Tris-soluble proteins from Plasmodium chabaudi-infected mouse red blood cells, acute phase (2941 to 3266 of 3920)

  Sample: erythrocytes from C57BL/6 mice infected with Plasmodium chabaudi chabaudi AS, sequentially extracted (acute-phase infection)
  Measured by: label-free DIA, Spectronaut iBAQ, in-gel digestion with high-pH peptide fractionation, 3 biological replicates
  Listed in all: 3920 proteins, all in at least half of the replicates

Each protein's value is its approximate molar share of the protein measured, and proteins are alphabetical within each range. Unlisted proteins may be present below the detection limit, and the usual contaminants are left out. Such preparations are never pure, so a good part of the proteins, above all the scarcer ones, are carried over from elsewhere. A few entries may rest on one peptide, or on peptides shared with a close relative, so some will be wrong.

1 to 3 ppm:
  Acly ATP-citrate synthase from Mus musculus; known location: cytoplasm and cytosol
  Actr10 Actin-related protein 10 from Mus musculus; known location: cytoplasm and cytoskeleton
  Adcy6 Adenylate cyclase type 6 from Mus musculus; known location: cell membrane and cell projection
  Adcy9 Adenylate cyclase type 9 from Mus musculus; known location: cell membrane
  Adissp Adipose-secreted signaling protein from Mus musculus; known location: secreted
  Ado 2-aminoethanethiol dioxygenase from Mus musculus
  Agfg2 Arf-GAP domain and FG repeat-containing protein 2 from Mus musculus
  Agpat3 1-acyl-sn-glycerol-3-phosphate acyltransferase gamma from Mus musculus; known location: endoplasmic reticulum and nucleus
  Ahsg Alpha-2-HS-glycoprotein from Mus musculus; known location: secreted
  Akap13 A-kinase anchor protein 13 from Mus musculus; known location: cytoplasm and cytosol
  Akr1b8 Aldose reductase-related protein 2 from Mus musculus; known location: cytoplasm
  Alg2 Alpha-1,3/1,6-mannosyltransferase ALG2 from Mus musculus; known location: endoplasmic reticulum
  Alg5 Dolichyl-phosphate beta-glucosyltransferase from Mus musculus; known location: endoplasmic reticulum
  Ap3s1 AP-3 complex subunit sigma-1 from Mus musculus; known location: Golgi and cytoplasmic vesicle membrane
  Apip Methylthioribulose-1-phosphate dehydratase from Mus musculus; known location: cytoplasm
  Apoa4 Apolipoprotein A-IV from Mus musculus; known location: secreted
  Apoh Beta-2-glycoprotein 1 from Mus musculus; known location: secreted
  Arf2 ADP-ribosylation factor 2 from Mus musculus; known location: Golgi
  Arfgap1 ADP-ribosylation factor GTPase-activating protein 1 from Mus musculus; known location: cytoplasm and Golgi
  Arih1 E3 ubiquitin-protein ligase ARIH1 from Mus musculus; known location: cytoplasm and nucleus
  Armc6 Armadillo repeat-containing protein 6 from Mus musculus
  Asap1 Arf-GAP with SH3 domain, ANK repeat and PH domain-containing protein 1 from Mus musculus; known location: cytoplasm and membrane
  Aspscr1 Tether containing UBX domain for GLUT4 from Mus musculus; known location: endomembrane system and endoplasmic reticulum
  Babam2 BRISC and BRCA1-A complex member 2 from Mus musculus; known location: cytoplasm and nucleus
  Bag1 BAG family molecular chaperone regulator 1 from Mus musculus; known location: nucleus and cytoplasm
  Bles03 UPF0696 protein C11orf68 homolog from Mus musculus
  Btf3 Transcription factor BTF3 from Mus musculus; known location: cytoplasm and nucleus
  C1qb Complement C1q subcomponent subunit B from Mus musculus; known location: secreted and cell surface
  Cacybp Calcyclin-binding protein from Mus musculus; known location: nucleus and cytoplasm
  Cass4 Cas scaffolding protein family member 4 from Mus musculus; known location: cytoplasm and cytoskeleton
  Ccdc51 Mitochondrial potassium channel from Mus musculus; known location: mitochondrion
  Cdk5rap3 CDK5 regulatory subunit-associated protein 3 from Mus musculus; known location: endoplasmic reticulum and cytoplasm
  Cert1 Ceramide transfer protein from Mus musculus; known location: cytoplasm and Golgi
  Ces1c Carboxylesterase 1C from Mus musculus; known location: endoplasmic reticulum
  Ckap5 Cytoskeleton-associated protein 5 from Mus musculus; known location: cytoplasm and cytoskeleton
  Cnbp CCHC-type zinc finger nucleic acid binding protein from Mus musculus; known location: nucleus and cytoplasm
  Cnnm2 Metal transporter CNNM2 from Mus musculus; known location: cell membrane
  Cnst Consortin from Mus musculus; known location: cell membrane and Golgi
  Cops7b COP9 signalosome complex subunit 7b from Mus musculus; known location: cytoplasm and nucleus
  Coq8b Atypical kinase COQ8B, mitochondrial from Mus musculus; known location: mitochondrion and cytoplasm
  Cox15 Heme A synthase COX15 from Mus musculus; known location: mitochondrion
  Cpt1a Carnitine O-palmitoyltransferase 1, liver isoform from Mus musculus; known location: mitochondrion
  Crip2 Cysteine-rich protein 2 from Mus musculus
  CRK2 Cyclin-dependent kinase 2 homolog from Plasmodium chabaudi; known location: cytoplasm
  Cryl1 Lambda-crystallin homolog from Mus musculus; known location: cytoplasm
  Csad Cysteine sulfinic acid decarboxylase from Mus musculus
  Ctdnep1 CTD nuclear envelope phosphatase 1 from Mus musculus; known location: endoplasmic reticulum and nucleus
  Ctps1 CTP synthase 1 from Mus musculus; known location: cytoplasm and cytosol
  Cul2 Cullin-2 from Mus musculus; known location: nucleus
  Cyb5b Cytochrome b5 type B from Mus musculus; known location: mitochondrion
  Dbt Lipoamide acyltransferase component of branched-chain alpha-keto acid dehydrogenase complex, mitochondrial from Mus musculus; known location: mitochondrion
  Ddx5 Probable ATP-dependent RNA helicase DDX5 from Mus musculus; known location: nucleus and nucleolus
  Dhrs1 Dehydrogenase/reductase SDR family member 1 from Mus musculus; known location: endoplasmic reticulum
  Dync1li1 Cytoplasmic dynein 1 light intermediate chain 1 from Mus musculus; known location: cytoplasm and chromosome
  Ears2 Nondiscriminating glutamyl-tRNA synthetase EARS2, mitochondrial from Mus musculus; known location: mitochondrion
  Edc3 Enhancer of mRNA-decapping protein 3 from Mus musculus; known location: cytoplasm and p-body
  Edem3 ER degradation-enhancing alpha-mannosidase-like protein 3 from Mus musculus; known location: endoplasmic reticulum
  Efr3a Protein EFR3 homolog A from Mus musculus; known location: cell membrane and cytoplasm
  Eif2ak1 Eukaryotic translation initiation factor 2-alpha kinase 1 from Mus musculus; known location: cytoplasm
  Eif2ak2 Interferon-induced, double-stranded RNA-activated protein kinase from Mus musculus; known location: cytoplasm and nucleus
  Eif2b1 Translation initiation factor eIF2B subunit alpha from Mus musculus; known location: cytoplasm and cytosol
  Exog Nuclease EXOG, mitochondrial from Mus musculus; known location: mitochondrion
  F2 Prothrombin from Mus musculus
  Fadd FAS-associated death domain protein from Mus musculus; known location: cytoplasm
  Fam114a2 Protein FAM114A2 from Mus musculus
  Fkbp8 Peptidyl-prolyl cis-trans isomerase FKBP8 from Mus musculus; known location: mitochondrion
  Fut11 GDP-fucose protein O-fucosyltransferase 4 from Mus musculus; known location: endoplasmic reticulum
  Gab1 GRB2-associated-binding protein 1 from Mus musculus
  Gabarapl2 Gamma-aminobutyric acid receptor-associated protein-like 2 from Mus musculus; known location: cytoplasmic vesicle and autophagosome
  Gak Cyclin-G-associated kinase from Mus musculus; known location: cytoplasm and perinuclear region
  Gale UDP-glucose 4-epimerase from Mus musculus
  Ggct Gamma-glutamylcyclotransferase from Mus musculus
  Glb1 Beta-galactosidase from Mus musculus; known location: lysosome
  Gmps GMP synthase [glutamine-hydrolyzing] from Mus musculus; known location: cytoplasm and cytosol
  Golim4 Golgi integral membrane protein 4 from Mus musculus; known location: Golgi and endosome membrane
  Gramd4 GRAM domain-containing protein 4 from Mus musculus; known location: mitochondrion and endoplasmic reticulum
  Grap2 GRB2-related adaptor protein 2 from Mus musculus; known location: nucleus and cytoplasm
  Gsap Gamma-secretase-activating protein from Mus musculus; known location: Golgi
  Guk1 Guanylate kinase from Mus musculus; known location: photoreceptor inner segment and cytoplasm
  Gvin1 Interferon-induced very large GTPase 1 from Mus musculus; known location: cytoplasm and cytosol
  H6pd GDH/6PGL endoplasmic bifunctional protein from Mus musculus; known location: endoplasmic reticulum
  Hacd3 Very-long-chain (3R)-3-hydroxyacyl-CoA dehydratase 3 from Mus musculus; known location: endoplasmic reticulum
  Hal Histidine ammonia-lyase from Mus musculus
  Hax1 HCLS1-associated protein X-1 from Mus musculus; known location: mitochondrion and endoplasmic reticulum
  Hexb Beta-hexosaminidase subunit beta from Mus musculus; known location: lysosome and cytoplasmic vesicle
  Hnrnpm Heterogeneous nuclear ribonucleoprotein M from Mus musculus; known location: nucleus
  Hspa1l Heat shock 70 kDa protein 1-like from Mus musculus
  Icam4 Intercellular adhesion molecule 4 from Mus musculus; known location: cell membrane and secreted
  Ifitm3 Interferon-induced transmembrane protein 3 from Mus musculus; known location: cell membrane and late endosome membrane
  Inpp5d Phosphatidylinositol 3,4,5-trisphosphate 5-phosphatase 1 from Mus musculus; known location: cytoplasm and cell membrane
  Ipo4 Importin-4 from Mus musculus; known location: cytoplasm and nucleus
  Ipo9 Importin-9 from Mus musculus; known location: cytoplasm and nucleus
  Itm2b Integral membrane protein 2B from Mus musculus; known location: Golgi and cell membrane
  Jak1 Tyrosine-protein kinase JAK1 from Mus musculus; known location: endomembrane system
  Kcmf1 E3 ubiquitin-protein ligase KCMF1 from Mus musculus; known location: cytoplasm and late endosome
  Kcna3 Potassium voltage-gated channel subfamily A member 3 from Mus musculus; known location: cell membrane
  Ldah Lipid droplet-associated hydrolase from Mus musculus; known location: lipid droplet and endoplasmic reticulum
  Lnpep Leucyl-cystinyl aminopeptidase from Mus musculus; known location: cell membrane and endomembrane system
  Lsm12 Protein LSM12 from Mus musculus; known location: cytoplasm
  Lxn Latexin from Mus musculus; known location: cytoplasm
  Lypla2 Acyl-protein thioesterase 2 from Mus musculus; known location: cytoplasm
  Man2c1 Alpha-mannosidase 2C1 from Mus musculus; known location: cytoplasm
  Map2k3 Dual specificity mitogen-activated protein kinase kinase 3 from Mus musculus
  Micu1 Calcium uptake protein 1, mitochondrial from Mus musculus; known location: mitochondrion
  Mmp19 Matrix metalloproteinase-19 from Mus musculus; known location: cell membrane and secreted
  Mms19 MMS19 nucleotide excision repair protein homolog from Mus musculus; known location: nucleus and cytoplasm
  Mpdu1 Mannose-P-dolichol utilization defect 1 protein from Mus musculus; known location: membrane
  Mrpl20 Large ribosomal subunit protein bL20m from Mus musculus; known location: mitochondrion
  Mrpl30 Large ribosomal subunit protein uL30m from Mus musculus; known location: mitochondrion
  mt-Co3 Cytochrome c oxidase subunit 3 from Mus musculus; known location: mitochondrion
  Mthfd2l Bifunctional methylenetetrahydrofolate dehydrogenase/cyclohydrolase 2, mitochondrial from Mus musculus; known location: mitochondrion
  Muc13 Mucin-13 from Mus musculus; known location: cell membrane and secreted
  Ncln BOS complex subunit NCLN from Mus musculus; known location: endoplasmic reticulum
  Ndufaf3 NADH dehydrogenase [ubiquinone] 1 alpha subcomplex assembly factor 3 from Mus musculus; known location: nucleus and mitochondrion
  Nhlrc2 NHL repeat-containing protein 2 from Mus musculus; known location: cytoplasm and cytosol
  Nme6 Nucleoside diphosphate kinase 6 from Mus musculus
  Noa1 Nitric oxide-associated protein 1 from Mus musculus; known location: mitochondrion
  Npl N-acetylneuraminate lyase from Mus musculus; known location: cytoplasm
  Nrdc Nardilysin from Mus musculus; known location: mitochondrion and cell projection
  Nudt13 NAD(P)H pyrophosphatase NUDT13, mitochondrial from Mus musculus; known location: mitochondrion
  Nudt7 Peroxisomal coenzyme A diphosphatase NUDT7 from Mus musculus; known location: peroxisome
  Nup54 Nuclear pore complex protein Nup54 from Mus musculus; known location: nucleus and nuclear pore complex
  Oasl1 2'-5'-oligoadenylate synthase-like protein 1 from Mus musculus; known location: nucleus and nucleolus
  Optn Optineurin from Mus musculus; known location: cytoplasm and perinuclear region
  Osbpl11 Oxysterol-binding protein-related protein 11 from Mus musculus; known location: late endosome membrane and Golgi
  Osbpl8 Oxysterol-binding protein-related protein 8 from Mus musculus; known location: endoplasmic reticulum and nucleus
  Osbpl9 Oxysterol-binding protein-related protein 9 from Mus musculus; known location: late endosome membrane and Golgi
  Pafah1b3 Platelet-activating factor acetylhydrolase IB subunit alpha1 from Mus musculus; known location: cytoplasm
  Pals2 Protein PALS2 from Mus musculus; known location: membrane
  PC000299.03.0 Elongation factor Ts, mitochondrial from Plasmodium chabaudi; known location: mitochondrion
  PC000833.03.0 Probable DNA-directed RNA polymerase II subunit RPB11 from Plasmodium chabaudi; known location: nucleus
  PCHAS_0102100 SAC3 domain-containing protein, putative from Plasmodium chabaudi
  PCHAS_0102800 dihydroorotate dehydrogenase, putative from Plasmodium chabaudi
  PCHAS_0107200 diphthine methyltransferase, putative from Plasmodium chabaudi
  PCHAS_0108100 conserved Plasmodium protein, unknown function from Plasmodium chabaudi
  PCHAS_0114000 fam-a protein from Plasmodium chabaudi
  PCHAS_0200001 fam-a protein from Plasmodium chabaudi
  PCHAS_0200400 eukaryotic translation initiation factor 4E, putative from Plasmodium chabaudi
  PCHAS_0209000 ubiquitin carboxyl-terminal hydrolase, putative from Plasmodium chabaudi
  PCHAS_0211800 60S ribosomal export protein NMD3, putative from Plasmodium chabaudi
  PCHAS_0212000 N6-adenosine-methyltransferase MT-A70, putative from Plasmodium chabaudi
  PCHAS_0213500 fam-a protein from Plasmodium chabaudi
  PCHAS_0308100 conserved Plasmodium protein, unknown function from Plasmodium chabaudi
  PCHAS_0313300 conserved protein, unknown function from Plasmodium chabaudi
  PCHAS_0401200 fam-a protein from Plasmodium chabaudi
  PCHAS_0414500 zinc finger protein, putative from Plasmodium chabaudi
  PCHAS_0415000 inorganic pyrophosphatase, putative from Plasmodium chabaudi
  PCHAS_0415600 zinc finger protein, putative from Plasmodium chabaudi
  PCHAS_0417200 nucleoporin NUP221, putative from Plasmodium chabaudi
  PCHAS_0417400 copper-transporting ATPase, putative from Plasmodium chabaudi
  PCHAS_0418800 nucleoporin NUP138, putative from Plasmodium chabaudi
  PCHAS_0505700 endomembrane protein 70, putative from Plasmodium chabaudi
  PCHAS_0517100 early transcribed membrane protein from Plasmodium chabaudi
  PCHAS_0521200 GDP dissociation inhibitor, putative from Plasmodium chabaudi
  PCHAS_0613100 pantothenate kinase 2, putative from Plasmodium chabaudi
  PCHAS_0616500 conserved Plasmodium protein, unknown function from Plasmodium chabaudi
  PCHAS_0620100 tetratricopeptide repeat protein, putative from Plasmodium chabaudi
  PCHAS_0709000 conserved protein, unknown function from Plasmodium chabaudi
  PCHAS_0710500 conserved Plasmodium protein, unknown function from Plasmodium chabaudi
  PCHAS_0710900 AP2 domain transcription factor, putative from Plasmodium chabaudi
  PCHAS_0711200 WD repeat-containing protein, putative from Plasmodium chabaudi
  PCHAS_0725100 structural maintenance of chromosomes protein 3, putative from Plasmodium chabaudi
  PCHAS_0803500 inositol-phosphate phosphatase, putative from Plasmodium chabaudi
  PCHAS_0804700 conserved Plasmodium protein, unknown function from Plasmodium chabaudi
  PCHAS_0806700 conserved protein, unknown function from Plasmodium chabaudi
  PCHAS_0811400 helicase SKI2W, putative from Plasmodium chabaudi
  PCHAS_0812200 cytosolic Fe-S cluster assembly factor NBP35, putative from Plasmodium chabaudi
  PCHAS_0814900 conserved Plasmodium protein, unknown function from Plasmodium chabaudi
  PCHAS_0815500 phospholipid or glycerol acyltransferase, putative from Plasmodium chabaudi
  PCHAS_0816000 major facilitator superfamily-related transporter, putative from Plasmodium chabaudi
  PCHAS_0818800 conserved protein, unknown function from Plasmodium chabaudi
  PCHAS_0821000 TLD domain-containing protein from Plasmodium chabaudi
  PCHAS_0824000 conserved Plasmodium protein, unknown function from Plasmodium chabaudi
  PCHAS_0825400 heptatricopeptide repeat-containing protein, putative from Plasmodium chabaudi
  PCHAS_0835200 TFIIH basal transcription factor complex helicase XPD subunit, putative from Plasmodium chabaudi
  PCHAS_0836300 vacuolar protein sorting-associated protein 33, putative from Plasmodium chabaudi
  PCHAS_0900035 fam-a protein from Plasmodium chabaudi
  PCHAS_0902700 conserved Plasmodium protein, unknown function from Plasmodium chabaudi
  PCHAS_0909100 nucleic acid binding protein, putative from Plasmodium chabaudi
  PCHAS_0921200 ATP synthase F0 subunit b-like protein, putative from Plasmodium chabaudi
  PCHAS_0924800 CCR4-NOT transcription complex subunit 2, putative from Plasmodium chabaudi
  PCHAS_0926100 fam-d protein from Plasmodium chabaudi
  PCHAS_0928400 methyltransferase, putative from Plasmodium chabaudi
  PCHAS_0931800 conserved Plasmodium protein, unknown function from Plasmodium chabaudi
  PCHAS_0932900 protein KRI1, putative from Plasmodium chabaudi
  PCHAS_1001300 fam-a protein from Plasmodium chabaudi
  PCHAS_1018600 conserved Plasmodium protein, unknown function from Plasmodium chabaudi
  PCHAS_1020000 conserved Plasmodium protein, unknown function from Plasmodium chabaudi
  PCHAS_1021800 conserved Plasmodium protein, unknown function from Plasmodium chabaudi
  PCHAS_1023400 pantothenate kinase 1, putative from Plasmodium chabaudi
  PCHAS_1024800 thioredoxin-like protein, putative from Plasmodium chabaudi
  PCHAS_1025100 ATP-dependent RNA helicase DBP4, putative from Plasmodium chabaudi
  PCHAS_1026300 NOT family protein, putative from Plasmodium chabaudi
  PCHAS_1030700 AAA family ATPase, putative from Plasmodium chabaudi
  PCHAS_1032200 conserved Plasmodium protein, unknown function from Plasmodium chabaudi
  PCHAS_1033700 conserved Plasmodium protein, unknown function from Plasmodium chabaudi
  PCHAS_1034600 conserved protein, unknown function from Plasmodium chabaudi
  PCHAS_1041900 fam-a protein from Plasmodium chabaudi
  PCHAS_1101500 vacuolar protein sorting-associated protein 11, putative from Plasmodium chabaudi
  PCHAS_1104400 trafficking protein particle complex subunit 8, putative from Plasmodium chabaudi
  PCHAS_1106100 transcription factor 25, putative from Plasmodium chabaudi
  PCHAS_1108700 RNA polymerase I, putative from Plasmodium chabaudi
  PCHAS_1109400 conserved protein, unknown function from Plasmodium chabaudi
  PCHAS_1109500 peptidyl-prolyl cis-trans isomerase, putative from Plasmodium chabaudi
  PCHAS_1110500 MORN repeat protein, putative from Plasmodium chabaudi
  PCHAS_1112500 CPSF domain-containing protein, putative from Plasmodium chabaudi
  PCHAS_1114100 conserved Plasmodium protein, unknown function from Plasmodium chabaudi
  PCHAS_1114200 pre-mRNA-splicing factor CWC2, putative from Plasmodium chabaudi
  PCHAS_1117700 conserved protein, unknown function from Plasmodium chabaudi
  PCHAS_1121400 chorismate synthase, putative from Plasmodium chabaudi
  PCHAS_1127800 amino acid transporter AAT1, putative from Plasmodium chabaudi
  PCHAS_1129200 ATP-dependent RNA helicase HAS1, putative from Plasmodium chabaudi
  PCHAS_1134800 conserved Plasmodium protein, unknown function from Plasmodium chabaudi
  PCHAS_1146700 fam-a protein from Plasmodium chabaudi
  PCHAS_1201300 Plasmodium exported protein, unknown function from Plasmodium chabaudi
  PCHAS_1206900 histone deacetylase 2, putative from Plasmodium chabaudi
  PCHAS_1214800 tubulin binding cofactor c, putative from Plasmodium chabaudi
  PCHAS_1215500 U4/U6.U5 tri-snRNP-associated protein 1, putative from Plasmodium chabaudi
  PCHAS_1229800 pre-mRNA-splicing factor CWF7, putative from Plasmodium chabaudi
  PCHAS_1231200 conserved oligomeric Golgi complex subunit 4, putative from Plasmodium chabaudi
  PCHAS_1235000 zinc finger protein, putative from Plasmodium chabaudi
  PCHAS_1236100 conserved protein, unknown function from Plasmodium chabaudi
  PCHAS_1246200 conserved Plasmodium protein, unknown function from Plasmodium chabaudi
  PCHAS_1303200 fam-a protein from Plasmodium chabaudi
  PCHAS_1312600 RNA-binding protein, putative from Plasmodium chabaudi
  PCHAS_1313800 conserved Plasmodium protein, unknown function from Plasmodium chabaudi
  PCHAS_1315600 SNARE protein, putative from Plasmodium chabaudi
  PCHAS_1316900 conserved protein, unknown function from Plasmodium chabaudi
  PCHAS_1319100 leucine-rich repeat protein from Plasmodium chabaudi
  PCHAS_1324700 large ribosomal subunit nuclear export factor, putative from Plasmodium chabaudi
  PCHAS_1333100 conserved oligomeric Golgi complex subunit 6, putative from Plasmodium chabaudi
  PCHAS_1345700 conserved Plasmodium protein, unknown function from Plasmodium chabaudi
  PCHAS_1346500 conserved Apicomplexan protein, unknown function from Plasmodium chabaudi
  PCHAS_1348600 DNA-directed RNA polymerase III subunit RPC1, putative from Plasmodium chabaudi
  PCHAS_1354200 conserved oligomeric Golgi complex subunit 3, putative from Plasmodium chabaudi
  PCHAS_1361200 UDP-N-acetylglucosamine pyrophosphorylase, putative from Plasmodium chabaudi
  PCHAS_1370000 vacuolar fusion protein MON1, putative from Plasmodium chabaudi
  PCHAS_1400800 haloacid dehalogenase-like hydrolase, putative from Plasmodium chabaudi
  PCHAS_1405400 MCL1 domain-containing protein, putative from Plasmodium chabaudi
  PCHAS_1406600 conserved protein, unknown function from Plasmodium chabaudi
  PCHAS_1407200 RED-like protein, putative from Plasmodium chabaudi
  PCHAS_1409300 mRNA-decapping enzyme 2, putative from Plasmodium chabaudi
  PCHAS_1415200 general transcription factor IIH subunit 2, putative from Plasmodium chabaudi
  PCHAS_1419400 ubiquitin carboxyl-terminal hydrolase MINDY, putative from Plasmodium chabaudi
  PCHAS_1426400 protein KIC7, putative from Plasmodium chabaudi
  PCHAS_1428300 cullin-1, putative from Plasmodium chabaudi
  PCHAS_1429000 protein phosphatase PPM5, putative from Plasmodium chabaudi
  PCHAS_1429100 ABC1 family, putative from Plasmodium chabaudi
  PCHAS_1442500 conserved Plasmodium protein, unknown function from Plasmodium chabaudi
  PCHAS_1443500 U3 small nucleolar RNA-interacting protein 2, putative from Plasmodium chabaudi
  PCHAS_1450500 asparagine/aspartate rich protein, putative from Plasmodium chabaudi
  PCHAS_1455500 BTB/POZ domain-containing protein, putative from Plasmodium chabaudi
  PCHAS_1461200 epsin-like protein, putative from Plasmodium chabaudi
  PCHAS_1465000 THO complex subunit 2, putative from Plasmodium chabaudi
  Pcna Proliferating cell nuclear antigen from Mus musculus; known location: nucleus
  Pdia5 Protein disulfide-isomerase A5 from Mus musculus; known location: endoplasmic reticulum
  Phactr4 Phosphatase and actin regulator 4 from Mus musculus; known location: cytoplasm and cell projection
  Pi4k2a Phosphatidylinositol 4-kinase type 2-alpha from Mus musculus; known location: Golgi and membrane raft
  Plcl2 Inactive phospholipase C-like protein 2 from Mus musculus; known location: cytoplasm
  Plek2 Pleckstrin-2 from Mus musculus; known location: cell projection and lamellipodium membrane
  Plpp1 Phospholipid phosphatase 1 from Mus musculus; known location: cell membrane and apical cell membrane
  Poglut3 Protein O-glucosyltransferase 3 from Mus musculus; known location: endoplasmic reticulum
  Ppil1 Peptidyl-prolyl cis-trans isomerase-like 1 from Mus musculus; known location: nucleus
  Ppp5c Serine/threonine-protein phosphatase 5 from Mus musculus; known location: nucleus and cytoplasm
  Ppp6r1 Serine/threonine-protein phosphatase 6 regulatory subunit 1 from Mus musculus; known location: cytoplasm
  Psph Phosphoserine phosphatase from Mus musculus; known location: cytoplasm and cytosol
  Ptges2 Prostaglandin E synthase 2 from Mus musculus; known location: Golgi and nucleus
  Ptgir Prostacyclin receptor from Mus musculus; known location: cell membrane
  Pxmp4 Peroxisomal membrane protein 4 from Mus musculus; known location: peroxisome
  Q8C3W1 Uncharacterized protein C1orf198 homolog from Mus musculus; known location: cytoplasm
  Rab3il1 Guanine nucleotide exchange factor for Rab-3A from Mus musculus
  Rabggta Geranylgeranyl transferase type-2 subunit alpha from Mus musculus
  Rbfa Putative ribosome-binding factor A, mitochondrial from Mus musculus; known location: mitochondrion
  Rhot2 Mitochondrial Rho GTPase 2 from Mus musculus; known location: mitochondrion
  Rint1 RAD50-interacting protein 1 from Mus musculus; known location: cytoplasm and endoplasmic reticulum
  Rnf213 E3 ubiquitin-protein ligase RNF213 from Mus musculus; known location: cytoplasm and cytosol
  Rufy1 RUN and FYVE domain-containing protein 1 from Mus musculus; known location: early endosome membrane
  Scfd2 Sec1 family domain-containing protein 2 from Mus musculus
  Sco1 Protein SCO1 homolog, mitochondrial from Mus musculus; known location: mitochondrion
  Sdsl Serine dehydratase-like from Mus musculus
  Sirt5 NAD-dependent protein deacylase sirtuin-5, mitochondrial from Mus musculus; known location: mitochondrion and cytoplasm
  Slc12a6 Solute carrier family 12 member 6 from Mus musculus; known location: cell membrane and basolateral cell membrane
  Slc18a2 Synaptic vesicular amine transporter from Mus musculus; known location: cytoplasmic vesicle and secretory vesicle
  Slc25a1 Tricarboxylate transport protein, mitochondrial from Mus musculus; known location: mitochondrion
  Slc25a20 Mitochondrial carnitine/acylcarnitine carrier protein from Mus musculus; known location: mitochondrion
  Slc7a1 High affinity cationic amino acid transporter 1 from Mus musculus; known location: cell membrane
  Slk STE20-like serine/threonine-protein kinase from Mus musculus; known location: cytoplasm
  Snap29 Synaptosomal-associated protein 29 from Mus musculus; known location: cytoplasm and Golgi
  Snf8 Vacuolar-sorting protein SNF8 from Mus musculus; known location: cytoplasm and endosome membrane
  Snx9 Sorting nexin-9 from Mus musculus; known location: cytoplasmic vesicle membrane and cell membrane
  Sphk2 Sphingosine kinase 2 from Mus musculus; known location: lysosome and cytoplasm
  Sqstm1 Sequestosome-1 from Mus musculus; known location: cytoplasmic vesicle and autophagosome
  Srpra Signal recognition particle receptor subunit alpha from Mus musculus; known location: endoplasmic reticulum
  Stat2 Signal transducer and activator of transcription 2 from Mus musculus; known location: cytoplasm and nucleus
  Stradb STE20-related kinase adapter protein beta from Mus musculus; known location: nucleus and cytoplasm
  Tars3 Threonine--tRNA ligase 2, cytoplasmic from Mus musculus; known location: cytoplasm and nucleus
  Tax1bp1 Tax1-binding protein 1 homolog from Mus musculus; known location: cytoplasm and mitochondrion
  Tbcd Tubulin-specific chaperone D from Mus musculus; known location: cell junction and tight junction
  Tbcel Tubulin-specific chaperone cofactor E-like protein from Mus musculus; known location: cytoplasm and cytoskeleton
  Tcea1 Transcription elongation factor A protein 1 from Mus musculus; known location: nucleus
  Tefm Transcription elongation factor, mitochondrial from Mus musculus; known location: mitochondrion
  Thnsl1 Threonine synthase-like 1 from Mus musculus
  Tm7sf3 Transmembrane 7 superfamily member 3 from Mus musculus; known location: cell membrane
  Tmem43 Transmembrane protein 43 from Mus musculus; known location: endoplasmic reticulum and nucleus
  Tmem9 Proton-transporting V-type ATPase complex assembly regulator TMEM9 from Mus musculus; known location: lysosome and late endosome membrane
  Tmtc3 Protein O-mannosyl-transferase TMTC3 from Mus musculus; known location: membrane and endoplasmic reticulum
  Tnpo1 Transportin-1 from Mus musculus; known location: cytoplasm and nucleus
  Tor1b Torsin-1B from Mus musculus; known location: endoplasmic reticulum and nucleus
  Tor4a Torsin-4A from Mus musculus; known location: membrane
  Tpk1 Thiamine pyrophosphokinase 1 from Mus musculus
  Trpc6 Short transient receptor potential channel 6 from Mus musculus; known location: cell membrane
  Tspan13 Tetraspanin-13 from Mus musculus; known location: membrane
  Ttc1 Tetratricopeptide repeat protein 1 from Mus musculus
  Tyms Thymidylate synthase from Mus musculus; known location: nucleus and cytoplasm
  Uba3 NEDD8-activating enzyme E1 catalytic subunit from Mus musculus
  Ube2v2 Ubiquitin-conjugating enzyme E2 variant 2 from Mus musculus
  Uqcrh Cytochrome b-c1 complex subunit 6, mitochondrial from Mus musculus; known location: mitochondrion
  Use1 Vesicle transport protein USE1 from Mus musculus; known location: endoplasmic reticulum
  Usp4 Ubiquitin carboxyl-terminal hydrolase 4 from Mus musculus; known location: cytoplasm and nucleus
  Vbp1 Prefoldin subunit 3 from Mus musculus; known location: cytoplasm and nucleus
  Vps28 Vacuolar protein sorting-associated protein 28 homolog from Mus musculus; known location: cell membrane and late endosome membrane
  Vsir V-type immunoglobulin domain-containing suppressor of T-cell activation from Mus musculus; known location: cell membrane
  Wdr20 WD repeat-containing protein 20 from Mus musculus; known location: cytoplasm and nucleus
  Xk Endoplasmic reticulum membrane adapter protein XK from Mus musculus; known location: endoplasmic reticulum
  Yipf6 Protein YIPF6 from Mus musculus; known location: Golgi
  Zmpste24 CAAX prenyl protease 1 homolog from Mus musculus; known location: endoplasmic reticulum and nucleus